Title: Felis catus MECP2 (Methyl-CpG-binding protein 2)

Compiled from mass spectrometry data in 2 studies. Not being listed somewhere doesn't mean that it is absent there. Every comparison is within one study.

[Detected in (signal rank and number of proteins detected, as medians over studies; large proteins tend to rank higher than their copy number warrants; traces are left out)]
renal medulla  #1100 of 2400 (1 study)
connective tissue  #1100 of 1800 (1 study)
renal cortex  #1700 of 2600 (1 study)